PLAUR (Urokinase plasminogen activator surface receptor) in Homo sapiens (entries 1 to 200 of 401)

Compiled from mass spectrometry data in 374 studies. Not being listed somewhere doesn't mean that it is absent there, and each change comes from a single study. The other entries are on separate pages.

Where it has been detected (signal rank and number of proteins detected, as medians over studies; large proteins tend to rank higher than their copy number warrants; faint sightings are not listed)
BT40 cells | #400 of 4600 (1 study)
DKFZ-BT40 cells | #810 of 5600 (1 study)
microglia | #940 of 7200 (1 study)
monocyte-derived macrophages | #780 of 5000 (8 studies, middle half 590 to 1300)
NP/inner annulus fibrosus | #400 of 990 (1 study)
macrophages | #880 of 3900 (1 study)
3D bone model | #880 of 3300 (1 study)
monocytes (Homo sapiens with Zika virus) | #850 of 2800 (1 study)
DKFZ-BT66 cells | #1200 of 5700 (1 study)
tumor-associated macrophages | #1100 of 4700 (2 studies, 1100 to 1200)
bronchial epithelial cells (Homo sapiens with Severe acute respiratory syndrome coronavirus 2) | #1300 of 5400 (1 study)
THP-1 cells (Homo sapiens with Mycobacterium marinum) | #1000 of 3100 (1 study)
451Lu cells | #1200 of 4000 (1 study)
urine | #800 of 1700 (6 studies, 540 to 1600)
LPS141 cells | #1600 of 6600 (1 study)
monocytes | #1100 of 3000 (3 studies, 600 to 2200)
mature monocyte-derived dendritic cells | #1200 of 3800 (1 study)
uterine fluid | #970 of 2400 (1 study)
THP-1 macrophages | #1400 of 4800 (9 studies, middle half 870 to 1600)
blood neutrophils | #1200 of 3500 (10 studies, middle half 860 to 1600)
mature monocyte-derived dendritic cells (Homo sapiens with human herpesvirus 2) | #1200 of 3800 (1 study)
MOLM-13 cells | #1200 of 3800 (3 studies, 770 to 2200)
A375R cells | #1500 of 5600 (1 study)
ARPE-19 cells | #1900 of 8300 (1 study)
mature monocyte-derived dendritic cells (Homo sapiens with human herpesvirus 1) | #1300 of 3800 (1 study)
MRC-5 cells | #740 of 1300 (1 study)
monocyte-derived mature dendritic cells (Homo sapiens with Human alphaherpesvirus 2) | #1300 of 3900 (1 study)
monocyte-derived mature dendritic cells (Homo sapiens with Human alphaherpesvirus 1) | #1300 of 3900 (1 study)
hTERT-BJ-5ta fibroblasts | #1100 of 2300 (1 study)
amniotic fluid | #960 of 1700 (2 studies, 890 to 1000)
placenta barrier model | #1900 of 7000 (1 study)
monocyte-derived mature dendritic cells | #1400 of 3900 (1 study)
H226 cells | #1300 of 3100 (1 study)
ECRF24 cells | #1300 of 3300 (1 study)
endothelial colony forming cells | #2100 of 8300 (1 study)
SW1990 cells | #2000 of 7000 (1 study)
HT-1080 cells | #2100 of 8200 (3 studies, 1700 to 3600)
1321N1 cells | #2500 of 11000 (1 study)
U937 cells | #1900 of 5800 (3 studies, 1600 to 4300)
AsPC-1 cells | #1600 of 4600 (2 studies, 1300 to 2000)
hTERT RPE-1 cells | #2100 of 7100 (3 studies, 1800 to 3700)
neutrophils | #1400 of 3000 (4 studies, 560 to 1900)
RH36 cells | #1600 of 4300 (1 study)
H460 cells | #1400 of 3000 (1 study)
aortic endothelial cells | #2400 of 8600 (1 study)
bronchial epithelial cells (Homo sapiens with Severe acute respiratory syndrome-related coronavirus) | #1900 of 5400 (1 study)
iPSC-derived macrophages | #1700 of 4500 (4 studies, 1000 to 2200)
SIG-M5 cells | #2000 of 5800 (1 study)
adipose-derived stem cells | #1500 of 3100 (1 study)
low-density neutrophils | #1500 of 3100 (1 study)
PL-21 cells | #2000 of 5700 (1 study)
blood outgrowth endothelial cells | #2500 of 8300 (1 study)
coronary artery endothelial cells | #1900 of 4800 (1 study)
OCI-AML3 cells | #2000 of 5100 (2 studies, 1400 to 2500)
lung microvascular endothelial cells | #1900 of 4600 (1 study)
BJ-5ta cells | #2300 of 6400 (1 study)
circulating osteoprogenitor cells | #1500 of 2900 (1 study)
AC16 cells (Homo sapiens with Severe acute respiratory syndrome coronavirus 2) | #1900 of 4400 (1 study)
fibroblasts | #2200 of 5700 (6 studies, 1400 to 4800)
OCI-AML2 cells | #2300 of 6100 (1 study)
U-87 MG cells | #2500 of 7400 (3 studies, 1900 to 4800)
lung endothelial cells | #2700 of 8500 (1 study)
THP-1 cells | #2300 of 6000 (9 studies, middle half 840 to 3800)
skin fibroblasts | #2000 of 4400 (5 studies, 1600 to 3800)
liver endothelial cells | #2800 of 8400 (1 study)
SU.86.86 cells | #2700 of 7900 (1 study)
monocyte-derived dendritic cells | #1400 of 2100 (1 study)
H1688 cells | #1400 of 2200 (1 study)
cardiac endothelial cells | #2800 of 8400 (1 study)
MDA-MB-231 cells | #2000 of 4100 (25 studies, middle half 1600 to 2700)
peripheral blood AML blasts | #2300 of 5500 (1 study)
dental pulp stem cells | #2000 of 4400 (1 study)
T24 cells | #2000 of 4100 (2 studies, 1200 to 2800)
bronchoalveolar lavage fluid | #1800 of 3300 (2 studies, 390 to 3200)
SGBS preadipocytes | #1600 of 2600 (1 study)
PL45 cells | #1600 of 2500 (1 study)
A375 cells | #2400 of 5800 (9 studies, middle half 1800 to 3700)
CuFi-5 cells | #1900 of 3700 (1 study)
NCI-H2030 cells | #2400 of 5600 (2 studies, 2000 to 2800)
NCI-H1568 cells | #2700 of 7200 (1 study)
MelJuso cells | #1900 of 3400 (1 study)
SW48 cells | #1900 of 3400 (1 study)
NB4 cells | #2300 of 4900 (2 studies, 1500 to 3100)
OE33 cells | #2200 of 4600 (2 studies, 1900 to 2600)
MV4-11 cells | #2400 of 5200 (2 studies, 2300 to 2400)
THP-1 macrophages (Homo sapiens with Vaccinia virus) | #2800 of 7200 (1 study)
lung tumor | #2000 of 3400 (1 study)
SKM-1 cells | #2700 of 6000 (1 study)
UM-UC-3 cells | #2500 of 5200 (1 study)
kidney endothelial cells | #3200 of 8500 (1 study)
OVCAR-8 cells | #2900 of 6600 (1 study)
gastric cancer cell lines | #3100 of 7500 (1 study)
RKO cells | #2600 of 5200 (7 studies, 1500 to 3900)
RPE1 cells | #2400 of 4300 (2 studies, 1400 to 3300)
SK-MEL-28 cells | #3800 of 11000 (1 study)
prostate cancer cells | #2400 of 4500 (2 studies, 1300 to 3600)
EBC-1 cells | #2600 of 5000 (2 studies, 810 to 4300)
Caki-1 cells | #2100 of 3400 (1 study)
HSMM-C3 cells | #2400 of 4100 (1 study)
bronchial epithelial cells | #2700 of 5500 (1 study)
Hs 578T cells | #2800 of 5800 (1 study)
Mono-Mac-6 cells | #2900 of 6000 (1 study)
HPAF-II cells | #2300 of 3800 (2 studies, 1800 to 2900)
peripheral blood leukemia cells | #2800 of 5600 (2 studies, 2700 to 3000)
brain endothelial cells | #3500 of 8500 (1 study)
MM6 cells | #2900 of 5900 (1 study)
iPSC-derived microglia | #3200 of 6500 (3 studies, 1300 to 4800)
HPNE cells | #2800 of 4900 (1 study)
dermal fibroblasts | #3000 of 5800 (2 studies, 2500 to 3500)
SiHa cells (Homo sapiens with Human papillomavirus type 16) | #2500 of 3900 (1 study)
MFM223 and MDA-MB-231 cells | #3300 of 6900 (1 study)
U2OS cells | #3300 of 6600 (7 studies, 1800 to 4800)
HCT116 cells | #3500 of 7400 (9 studies, middle half 2700 to 4500)
AML blasts | #2900 of 5000 (1 study)
endothelial cells | #2700 of 4300 (1 study)
HPAC cells | #2700 of 4300 (2 studies, 1500 to 3800)
mesenchymal stem cells | #3200 of 6300 (3 studies, 1100 to 5100)
AML cells | #3200 of 6200 (2 studies, 2600 to 3800)
LM2 cells | #3600 of 7400 (1 study)
brain microvascular endothelial cells | #3000 of 4900 (5 studies, 1900 to 3200)
myotubes | #3000 of 4800 (1 study)
HUVEC | #3400 of 6500 (3 studies, 2300 to 3800)
H4 cells | #3100 of 5100 (1 study)
SCaBER cells | #3200 of 5400 (1 study)
intermediate monocytes | #2800 of 4100 (1 study)
PEO1 cells | #3400 of 6300 (1 study)
Panc 10.05 cells | #3200 of 5500 (1 study)
pancreatic tumor | #3900 of 8200 (2 studies, 3400 to 4500)
cancer-associated fibroblasts | #3500 of 6400 (1 study)
EOL-1 cells | #3400 of 5900 (1 study)
SaOS-2 cells | #3800 of 7000 (1 study)
A549-ACE2 cells (Homo sapiens with Severe acute respiratory syndrome-related coronavirus) | #3400 of 5700 (1 study)
U251 cells | #3400 of 5400 (1 study)
liver metastasis | #3800 of 7000 (1 study)
KBM-7 cells | #4000 of 7500 (1 study)
EA.hy926 cells | #4100 of 7900 (2 studies, 3500 to 4600)
fibroblasts (Homo sapiens with Human betaherpesvirus 5) | #3800 of 6900 (1 study)
OECM-1 cells | #3800 of 6700 (1 study)
carotid atherosclerotic plaque | #3100 of 4400 (1 study)
Huh7 cells | #3800 of 6700 (2 studies)
RPMI 8226 cells | #3300 of 4900 (1 study)
A673 cells | #3700 of 6300 (1 study)
foreskin fibroblasts | #4000 of 7200 (1 study)
SW480 cells | #4200 of 7900 (5 studies, 3400 to 5400)
HFFF-TERT fibroblasts (Homo sapiens with Human betaherpesvirus 5) | #3800 of 6200 (1 study)
PLB-985 cells | #3700 of 5900 (1 study)
bone marrow mesenchymal stem cells | #4000 of 7100 (1 study)
HL-60 cells | #3600 of 5700 (3 studies, 1800 to 4000)
iPSC-derived endothelial cells | #4000 of 6700 (1 study)
U1 cells (Homo sapiens with Human immunodeficiency virus 1) | #3900 of 6400 (1 study)
pleura | #3600 of 5500 (1 study)
A549 cells (Homo sapiens with Severe acute respiratory syndrome coronavirus 2) | #3800 of 6000 (2 studies, 3100 to 4400)
MDA-MB-468 cells | #5100 of 11000 (1 study)
umbilical vein endothelial cells | #3900 of 6500 (1 study)
MD55A3 cells | #4300 of 7700 (1 study)
MCF7 cells | #4600 of 8900 (1 study)
SK-MEL-147 cells | #4400 of 8000 (1 study)
aortic smooth muscle cells | #3600 of 5300 (1 study)
WM239A cells | #4200 of 7200 (1 study)
RS4;11 cells | #3800 of 5800 (1 study)
metastatic pancreatic ductal adenocarcinoma tumor | #4200 of 7000 (1 study)
germinal vesicle oocytes | #3900 of 6000 (1 study)
lung adenocarcinoma cells | #4300 of 7100 (2 studies, 3700 to 4800)
A-498 cells | #4400 of 7400 (1 study)
luminal progenitor cells | #3900 of 5800 (1 study)
A549-ACE2 cells (Homo sapiens with Severe acute respiratory syndrome coronavirus 2) | #3900 of 5700 (1 study)
MRC-5 cells (Homo sapiens with Simian adenovirus Y25 with Severe acute respiratory syndrome coronavirus 2) | #4000 of 5900 (1 study)
A549-hACE2 cells (Homo sapiens with Severe acute respiratory syndrome coronavirus 2) | #4300 of 6700 (1 study)
cancer cell lines | #4300 of 6600 (1 study)
cultured cancer cells | #4900 of 8300 (1 study)
pancreatic cancer cells | #4200 of 6300 (1 study)
lung | #5300 of 9800 (2 studies, 5100 to 5500)
A549-hACE2 cells | #4400 of 6700 (1 study)
HT-29 cells | #4800 of 8000 (2 studies, 3600 to 6000)
BLM cells | #4900 of 7700 (1 study)
HFFF2 cells (Homo sapiens with Human betaherpesvirus 5) | #4600 of 6800 (1 study)
SNU-C5 cells (Homo sapiens with Escherichia coli) | #5400 of 9100 (1 study)
head and neck squamous cell carcinoma tumor | #5400 of 9200 (1 study)
A549 cells | #4900 of 7400 (3 studies, 3000 to 5000)
fibroblasts (Homo sapiens with Murine respirovirus) | #4800 of 7300 (1 study)
KYSE-270 cells | #5100 of 8300 (1 study)
BT-549 cells | #4900 of 7500 (1 study)
cholangiocytes | #5000 of 7500 (1 study)
PC-3 cells | #5500 of 9000 (1 study)
ovarian tumor | #5000 of 7300 (1 study)
lentoid bodies | #5500 of 8700 (1 study)
Calu-3 cells | #5000 of 7400 (1 study)
SNU-C5 cells | #5500 of 8000 (1 study)

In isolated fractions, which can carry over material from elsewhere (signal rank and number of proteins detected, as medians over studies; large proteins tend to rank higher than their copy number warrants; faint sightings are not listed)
HL-60 cells, SMA-resistant membranes | #24 of 1400 (1 study)
fibroblasts, culture medium | #44 of 1300 (1 study)
K562 cells, SMA-resistant membranes | #50 of 710 (1 study)
THP-1 macrophages, culture medium | #67 of 1200 (1 study)
SK-MEL-147 cells, extracellular vesicles | #43 of 500 (1 study)
colorectal cancer organoids, culture medium | #150 of 3700 (1 study)
MCF10A cells, extracellular vesicles | #120 of 2100 (1 study)
RKO cells, culture medium | #150 of 2200 (1 study)
SK-N-AS cells, plasma membrane | #340 of 4400 (1 study)
MDA-MB-231 cells, perchloric acid-soluble fraction | #130 of 540 (1 study)
MDA-MB-231 cells, extracellular vesicles | #230 of 1800 (5 studies, 110 to 370)
AC16 cells, extracellular vesicles | #330 of 2000 (1 study)